CAR 5:0

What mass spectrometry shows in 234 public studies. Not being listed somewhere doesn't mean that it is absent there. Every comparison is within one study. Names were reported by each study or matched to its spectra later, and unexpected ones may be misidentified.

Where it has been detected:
blood plasma (Homo sapiens) [33 studies]
liver (Mus musculus) [18 studies]
blood serum (Homo sapiens) [16 studies]
blood serum (Mus musculus) [14 studies]
blood plasma (Mus musculus) [13 studies]
urine (Homo sapiens) [6 studies]
K562 cells (Homo sapiens) [6 studies]
heart (Mus musculus) [6 studies]
cecal contents (Mus musculus) [5 studies]
kidney (Mus musculus) [5 studies]
blood plasma (Rattus norvegicus) [5 studies]
brain (Mus musculus) [4 studies]
lung (Mus musculus) [4 studies]
feces (Mus musculus) [4 studies]
blood (Homo sapiens) [3 studies]
left ventricle (Homo sapiens) [3 studies]
feces (Homo sapiens) [3 studies]
cerebrospinal fluid (Homo sapiens) [3 studies]
blood serum (Rattus norvegicus) [3 studies]
feces (microbial community with Homo sapiens) [3 studies]
skeletal muscle (Bos taurus) [2 studies]
blood serum (Canis lupus familiaris) [2 studies]
liver (Homo sapiens) [2 studies]
skeletal muscle (Homo sapiens) [2 studies]
MCF7 cells (Homo sapiens) [2 studies]
BT-474 cells (Homo sapiens) [2 studies]
saliva (Homo sapiens) [2 studies]
cerebral cortex (Mus musculus) [2 studies]
cerebrospinal fluid (Mus musculus) [2 studies]
CD4+ T cells (Mus musculus) [2 studies]
retina (Mus musculus) [2 studies]
frontal cortex (Mus musculus) [2 studies]
gastrocnemius muscle (Mus musculus) [2 studies]
hippocampus (Rattus norvegicus) [2 studies]
right ventricle (Rattus norvegicus) [2 studies]
liver (Rattus norvegicus) [2 studies]
uterine fluid (Bos taurus) [1 study]
blood serum (Bos taurus) [1 study]
embryo (Caenorhabditis elegans) [1 study]
whole animal (Caenorhabditis elegans) [1 study]
MDCK cells (Canis lupus familiaris) [1 study]
blood plasma (Canis lupus familiaris) [1 study]
cultured cells (Eggerthella lenta) [1 study]
cultured cells (Fusobacterium nucleatum) [1 study]
scalp (Homo sapiens) [1 study]
GSC 8-11 cells (Homo sapiens) [1 study]
prostate (Homo sapiens) [1 study]
muscle (Homo sapiens) [1 study]
HT-29 cells (Homo sapiens) [1 study]
skin fibroblasts (Homo sapiens) [1 study]
blood serum (Homo sapiens with Plasmodium falciparum) [1 study]
platelets (Homo sapiens) [1 study]
subcutaneous adipose tissue (Homo sapiens) [1 study]
visceral adipose tissue (Homo sapiens) [1 study]
8988T cells (Homo sapiens) [1 study]
melanoma xenograft tumor (Homo sapiens with Mus musculus) [1 study]
induced pluripotent stem cells (Homo sapiens) [1 study]
pluripotent stem cells (Homo sapiens) [1 study]
definitive endoderm (Homo sapiens) [1 study]
anterior foregut endoderm (Homo sapiens) [1 study]
lung progenitor cells (Homo sapiens) [1 study]
induced neurons (Homo sapiens) [1 study]
HK-2 cells (Homo sapiens) [1 study]
786-O cells (Homo sapiens) [1 study]
786-M1A cells (Homo sapiens) [1 study]
786-M2A cells (Homo sapiens) [1 study]
HOG cells (Homo sapiens) [1 study]
midbrain organoids (Homo sapiens) [1 study]
neutrophils (Homo sapiens) [1 study]
thyroid (Homo sapiens) [1 study]
fallopian tube epithelial cells (Homo sapiens) [1 study]
ovarian cancer cells (Homo sapiens) [1 study]
amniotic fluid (Homo sapiens) [1 study]
red blood cells (Homo sapiens) [1 study]
KURAMOCHI cells (Homo sapiens) [1 study]
CD8 CAR-T cells (Homo sapiens) [1 study]
skin-derived cells (Homo sapiens) [1 study]
CAL-120 cells (Homo sapiens) [1 study]
SUM159PT cells (Homo sapiens) [1 study]
MDA-MB-453 cells (Homo sapiens) [1 study]
lymphoblastoid cells (Homo sapiens) [1 study]
HT-1080 cells (Homo sapiens) [1 study]
HEK293 cells (Homo sapiens) [1 study]
T cells (Homo sapiens) [1 study]
iPSC-derived microglia (Homo sapiens) [1 study]
vitreous humor (Homo sapiens) [1 study]
IMR-90 cells (Homo sapiens) [1 study]
HEK293T cells (Homo sapiens) [1 study]
clear cell renal cell carcinoma (Homo sapiens) [1 study]
kidney (Homo sapiens) [1 study]
143B cells (Homo sapiens) [1 study]
143B cells (Homo sapiens with Saccharomyces cerevisiae) [1 study]
SEM cells (Homo sapiens) [1 study]
NALM-6 cells (Homo sapiens) [1 study]
MDS-L cells (Homo sapiens) [1 study]
liver (Macaca fascicularis) [1 study]
hepatic portal vein serum (Macaca fascicularis) [1 study]
intestine (Mus musculus) [1 study]
hindbrain (Mus musculus) [1 study]
skeletal muscle (Mus musculus) [1 study]
quadriceps muscle (Mus musculus) [1 study]
bone marrow (Mus musculus) [1 study]
hypothalamus (Mus musculus) [1 study]
nucleus accumbens (Mus musculus) [1 study]
cecal contents (Mus musculus with Clostridioides difficile) [1 study]
epididymal adipose tissue (Mus musculus) [1 study]
blood plasma (Mus musculus with Plasmodium chabaudi) [1 study]
heart ventricle (Mus musculus) [1 study]
colon (Mus musculus) [1 study]
spleen (Mus musculus) [1 study]
skeletal muscle (tibialis anterior) (Mus musculus) [1 study]
skeletal muscle (upper arm) (Mus musculus) [1 study]
4T1 cells (Mus musculus) [1 study]
cecum (Mus musculus with Escherichia coli) [1 study]
cecum (Mus musculus) [1 study]
intestinal epithelial cells (Mus musculus) [1 study]
Fh1fl/fl cells (Mus musculus) [1 study]
Fh1-/- cells (Mus musculus) [1 study]
kidney epithelial cells (Mus musculus) [1 study]
spleen B cells (Mus musculus) [1 study]
cecal contents (Mus musculus with Eggerthella lenta) [1 study]
large intestine contents (Mus musculus) [1 study]
large intestine contents (Mus musculus with Eggerthella lenta) [1 study]
small intestine contents (Mus musculus) [1 study]
small intestine contents (Mus musculus with Eggerthella lenta) [1 study]
choroid plexus (Mus musculus) [1 study]
peripheral blood mononuclear cells (Mus musculus) [1 study]
spleen macrophages (Mus musculus) [1 study]
liver macrophages (Mus musculus) [1 study]
cultured kidney cells (Mus musculus) [1 study]
HY19636 cells (Mus musculus) [1 study]
MEL cells (Mus musculus) [1 study]
embryonic liver (Mus musculus) [1 study]
embryonic cerebrospinal fluid (Mus musculus) [1 study]
colon mucosa (Mus musculus) [1 study]
CD8 CAR-T cells (Mus musculus) [1 study]
stomach contents (Mus musculus) [1 study]
proximal small intestine contents (Mus musculus) [1 study]
mid small intestine contents (Mus musculus) [1 study]
distal small intestine contents (Mus musculus) [1 study]
colon contents (Mus musculus) [1 study]
amygdala (Mus musculus) [1 study]
hippocampus (Mus musculus) [1 study]
feces (Mus musculus with Limosilactobacillus reuteri) [1 study]
urine (Mus musculus) [1 study]
bronchoalveolar lavage fluid (Mus musculus) [1 study]
bone marrow-derived macrophages (Mus musculus) [1 study]
Pfa1 cells (Mus musculus) [1 study]
extensor digitorum longus muscle (Mus musculus) [1 study]
soleus muscle (Mus musculus) [1 study]
MPNST cell lines (Mus musculus) [1 study]
HY15549 cells (Mus musculus) [1 study]
astrocytes (Mus musculus) [1 study]
portal vein plasma (Mus musculus) [1 study]
small cell lung cancer cells (Mus musculus) [1 study]
blood serum (Oncorhynchus mykiss) [1 study]
gill (Palaemon serratus) [1 study]
hepatopancreas (Palaemon serratus) [1 study]
nervous gland (Palaemon serratus) [1 study]
gonad (Palaemon serratus) [1 study]
infected red blood cells (Plasmodium falciparum with Homo sapiens) [1 study]
intestine (Rattus norvegicus) [1 study]
brain (Rattus norvegicus) [1 study]
cortex (Rattus norvegicus) [1 study]
hypothalamus (Rattus norvegicus) [1 study]
gastrocnemius muscle (Rattus norvegicus) [1 study]
skeletal muscle (vastus lateralis) (Rattus norvegicus) [1 study]
heart (Rattus norvegicus) [1 study]
kidney (Rattus norvegicus) [1 study]
adrenal gland (Rattus norvegicus) [1 study]
colon (Rattus norvegicus) [1 study]
spleen (Rattus norvegicus) [1 study]
ovary (Rattus norvegicus) [1 study]
lung (Rattus norvegicus) [1 study]
small intestine (Rattus norvegicus) [1 study]
brown adipose tissue (Rattus norvegicus) [1 study]
white adipose tissue (Rattus norvegicus) [1 study]
vena cava (Rattus norvegicus) [1 study]
flag leaf (Triticum aestivum) [1 study]
dental plaque (microbial community with Homo sapiens) [1 study]
feces (microbial community with Mus musculus) [1 study]

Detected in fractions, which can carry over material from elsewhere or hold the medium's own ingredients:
culture medium (Homo sapiens) [2 studies]
endometrial mesenchymal stem cells, culture medium (Homo sapiens) [1 study]
HT-29 cells, culture medium (Homo sapiens) [1 study]
Caco-2 cells, culture medium (Homo sapiens) [1 study]
heart interstitial fluid, interstitial fluid (Mus musculus) [1 study]
kidney interstitial fluid, interstitial fluid (Mus musculus) [1 study]
liver interstitial fluid, interstitial fluid (Mus musculus) [1 study]
lung interstitial fluid, interstitial fluid (Mus musculus) [1 study]
culture medium (Mus musculus) [1 study]

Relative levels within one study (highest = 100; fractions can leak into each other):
Mus musculus: basal ganglia 100, medulla 91, thalamus 79, hippocampus 66, down to midbrain 44
Mus musculus: heart interstitial fluid interstitial fluid 100, kidney interstitial fluid interstitial fluid 77, lung interstitial fluid interstitial fluid 52, liver interstitial fluid interstitial fluid 12

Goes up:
human 786-M1A clear cell renal carcinoma metastatic cells cultured in Plasmax with 2.5% FBS vs human HK2 renal proximal tubule epithelial cells cultured in Plasmax with 2.5% FBS | 786-M1A ccRCC cells vs HK2 renal epithelial cells | 2.1× (n=12)
human 786-M2A clear cell renal carcinoma metastatic cells cultured in Plasmax with 2.5% FBS vs human HK2 renal proximal tubule epithelial cells cultured in Plasmax with 2.5% FBS | 786-M2A ccRCC cells vs HK2 renal epithelial cells | 2.1× (n=12)
human 786-O clear cell renal carcinoma cells cultured in Plasmax with 2.5% FBS vs human HK2 renal proximal tubule epithelial cells cultured in Plasmax with 2.5% FBS | 786-O ccRCC cells vs HK2 renal epithelial cells | 2.7× (n=12)
blood plasma of obese adults vs blood plasma of lean adults without neuropathy | obesity without neuropathy vs lean controls | 1.6× (n=43)
blood plasma of obese adults vs blood plasma of lean adults without neuropathy | obese with neuropathy vs lean controls | 1.6× (n=43)
plasma of mice bearing WM3000 human melanoma xenografts | LCT-MCT ketogenic diet vs control diet | 1.6× (n=12)
blood plasma of adult male F344 rats vs blood plasma of adult female F344 rats | male vs female, sedentary controls | 1.8× (n=5)
plasma of male Yorkshire swine | DCBI injury and hemorrhagic shock vs sham, 0 min after end of shock | 1.9× (n=5)
serum of children | Plasmodium falciparum malaria vs before infection | 1.7× (n=99)
serum of male C57BL/6 STAM-model mice at 4 weeks of age | STZ plus high-fat diet (STAM) vs control at 4 weeks of age | 1.7× (n=5)
bone marrow of adult male C57BL/6J mice | high-fat diet vs normal diet | 2.4× (n=3)
bone marrow-derived macrophages from mice | killed Citrobacter rodentium (4 h) vs untreated | 2.7× (n=4)
bone marrow-derived macrophages from mice | killed Listeria innocua (4 h) vs untreated | 2× (n=4)
cecal contents of C57BL/6J mice | high-fat diet (placebo water) vs chow diet | 11× (n=3)
cecal contents of 129S1/SvImJ mice | metronidazole vs placebo, both on high-fat diet | 18× (n=4)
cecal contents of 129S1/SvImJ mice | vancomycin vs placebo, both on high-fat diet | 13× (n=4)
cecal contents of C57BL/6J mice | metronidazole vs placebo, both on high-fat diet | 8.4× (n=4)
cecal contents of C57BL/6J mice | vancomycin vs placebo, both on high-fat diet | 5.1× (n=4)
luminal contents of the cecum of C57BL/6 mice | amoxicillin vs vehicle | 6.8× (n=6)
colon of mice | 9 Gy irradiation vs not irradiated, both after saline infusion | 2.8× (n=4)
colon of mice | 11 Gy irradiation vs not irradiated, both after saline infusion | 3.8× (n=4)
colon of mice | 9 Gy irradiation vs not irradiated, both after iron dextran infusion | 3.2× (n=5)
embryos of Caenorhabditis elegans | parental P. vranovensis exposure vs parental E. coli HB101 | 1.6× (n=2)
feces of adult male C57BL/6 mice | Altered Schaedler flora colonization vs germ-free | 2.8× (n=6)
gastrocnemius muscle of young (8-week-old) male mice | KPC tumor-bearing vs saline control, young mice | 2.4× (n=5)
gonads of adult male Palaemon serratus prawns vs gonads of adult female Palaemon serratus prawns | male vs female gonads | 6.4× (n=10)
mouse HY15549 iSNAT2 KPC pancreatic cancer cells (endogenous Slc38a2 deleted, dox-inducible human SLC38A2) | SNAT2 knockout (no doxycycline) vs SNAT2 re-expressed (doxycycline) | 7.7× (n=5)
HY19636 mouse pancreatic ductal adenocarcinoma cells | DON vs untreated | 2.6× (n=3)
HY19636 mouse pancreatic ductal adenocarcinoma cells | DRP-104 vs untreated | 1.9× (n=3)
human K562 cells | 100 nM folic acid for 4 days vs 2,000 nM folic acid | 2.7× (n=4)
human K562 cells | 100 nM folic acid for 8 days vs 2,000 nM folic acid | 1.8× (n=3)
human K562 cells | 100 nM vs 2000 nM folic acid for 6 days, both with vehicle | 2.3× (n=4)
liver of adult mice | intermittent fasting vs ad libitum feeding, in wild-type mice | 2.8× (n=4)
liver of adult male C57BL/6 mice | daytime feeding vs night feeding, collected at ZT23 | 2.5× (n=3)
quadriceps muscle of 8-month-old male mice | ZT22 vs ZT10 in wild type | 5.1× (n=3)
small cell lung cancer cells derived from Rb1/Trp53 floxed (RP) mouse tumours | ASCL1-high neuroendocrine floaters vs ASCL1-low non-neuroendocrine stickers | 2.7× (n=10)
spleen of mice | 10 Gy irradiation vs not irradiated, both iron-infused | 2.6× (n=5)

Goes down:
human 143B osteosarcoma cells | antimycin and myxothiazol (24 h) vs ethanol vehicle, in ScURA-expressing cells | 2.5× (n=3)
blood plasma of healthy adult volunteers | vegan diet vs omnivore diet, day 5 | 1.6× (n=9)
bronchoalveolar lavage fluid of adult male C57BL/6 mice | bleomycin (2 weeks) vs saline | 4.1× (n=6)
human BT-474 breast cancer cells (intracellular metabolites) | 1 uM Fasnall vs untreated | 1.6× (n=3)
human BT-474 breast cancer cells (intracellular metabolites) | 5 uM Fasnall vs untreated | 21× (n=3)
human BT-474 breast cancer cells (intracellular metabolites) | 40 uM Fasnall vs untreated | 21× (n=3)
colonic mucosa of adult male conventional C57BL/6J mice | restraint stress (sampled immediately) vs naive | 1.6× (n=7)
culture medium conditioned by mouse OP9 stromal cells vs DMEM culture medium incubated without cells | stromal cell conditioned medium vs unconditioned medium | 2.3× (n=5)
luminal contents of the distal small intestine of C57BL/6 mice | amoxicillin vs vehicle | 1.7× (n=6)
stool of healthy adult volunteers | exclusive enteral nutrition diet vs omnivore diet | 2.5× (n=10)
stool of healthy adult volunteers | vegan diet vs omnivore diet | 8.7× (n=8)
feces of infants and young children | age 24 months vs birth | 67× (n=40)
feces of adult male C57BL/6 mice | specific pathogen free microbiota vs germ-free | 29× (n=6)
mouse Fh1-/- kidney-derived cell clones CL1 and CL19 vs mouse Fh1fl/fl kidney-derived cells | Fh1 knockout vs Fh1fl/fl, both with non-targeting siRNA | 7.5× (n=5)
human HCT-116 colorectal cancer cells, aqueous-phase metabolite extract | hypoxia (2% O2) vs normoxia (21% O2) | 3.4× (n=10)
human HCT-116 colorectal cancer cells | paclitaxel (24 h) vs untreated | 1.5× (n=4)
heart ventricle of male mice | Rev-erbα/β cardiomyocyte knockout vs wild type, both on chow diet | 2× (n=3)
heart ventricle of male mice | Rev-erbα/β cardiomyocyte knockout vs wild type, both on high-fat high-sucrose diet | 1.6× (n=3)
heart ventricles of 10-week-old male mice | Rev-erb alpha/beta cardiomyocyte knockout vs wild type, both harvested at ZT18 | 2.6× (n=3)
human HOG oligodendroglioma cells expressing empty vector | BAY 2402234 vs DMSO, in empty-vector cells | 2.5× (n=8)
human HOG oligodendroglioma cells expressing IDH1 R132H | BAY 2402234 vs DMSO, in IDH1 R132H cells | 1.7× (n=8)
human HOG oligodendroglioma cells expressing IDH1 R132H vs human HOG oligodendroglioma cells expressing empty vector | IDH1 R132H vs empty vector, both with DMSO | 1.7× (n=8)
intestinal epithelial cells from the proximal small intestine of adult Dars2 fl/fl mice | Dars2 knockout vs control, both Dars2 fl/fl mice given tamoxifen | 9× (n=8)
intestine of rats after sham surgery | glycerol trioleate gavage vs water gavage, both after sham surgery | 1.5× (n=8)
human K562 cells | GF109203X (5 µM, 6 days) vs vehicle, both in 100 nM folic acid | 1.9× (n=4)
Fh1 floxed mouse kidney epithelial cells expressing Cas9 | Fh1 knockout vs Fh1 floxed, both with Cas9 only | 3.1× (n=3)
Fh1 floxed mouse kidney epithelial cells expressing Cas9 | Fh1 knockout vs Fh1 floxed, both with Cas9 only | 4.3× (n=3)
human Kuramochi ovarian cancer cells, drug-naive parental | olaparib (320 uM, 24 h) vs untreated | 14× (n=3)
human Kuramochi ovarian cancer cells adapted to 320 uM olaparib vs human Kuramochi ovarian cancer cells, drug-naive parental | olaparib-resistant (T320) vs drug-naive parental, both off drug | 4× (n=3)
human Kuramochi ovarian cancer cells adapted to 320 uM olaparib | olaparib (320 uM, 24 h) vs untreated, in resistant cells | 8× (n=3)
left ventricular myocardium of human hearts | ischemic cardiomyopathy vs donor, females | 14× (n=5)
left ventricular myocardium of human hearts | dilated cardiomyopathy vs donor, females | 16× (n=5)
left ventricular myocardium of human hearts | ischemic cardiomyopathy vs donor, males | 13× (n=7)
left ventricular myocardium of human hearts | dilated cardiomyopathy vs donor, males | 10× (n=7)
liver of male C57BL/6J mice | aged (112 weeks) vs young (8 weeks) | 2.3× (n=5)
liver of weanling male mice born to dams fed chow or Western-style diet | maternal Western-style diet vs maternal chow diet | 9.9× (n=3)
mouse erythroleukemia (MEL) cells | 100 nM folic acid vs 2,000 nM folic acid, both with vehicle | 1.6× (n=3)
mouse erythroleukemia (MEL) cells | inosine vs vehicle, both in 2,000 nM folic acid | 2.6× (n=3)
mouse erythroleukemia (MEL) cells | inosine vs vehicle, both in 100 nM folic acid | 1.6× (n=3)
urine of healthy omnivorous adult women | 4-day vegetarian diet vs habitual omnivorous diet | 1.9× (n=35)
uterine flushing fluid of cyclic Holstein cows | day 7 vs day 0 after estrus | 4× (n=4)
whole Caenorhabditis elegans worms | fasting for 4 hours vs fed ad libitum | 2× (n=3)

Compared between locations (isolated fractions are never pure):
Mus musculus | cerebellum vs cerebral cortex, both 16 weeks old | 1.5× higher (n=16)
Mus musculus | kidney vs liver | 2× lower (n=3)
Mus musculus | liver vs kidney | 1.6× higher (n=3)
Mus musculus | liver vs heart | 1.6× lower (n=8)
Mus musculus interstitial fluid | liver vs heart interstitial fluid | 7.6× lower (n=8)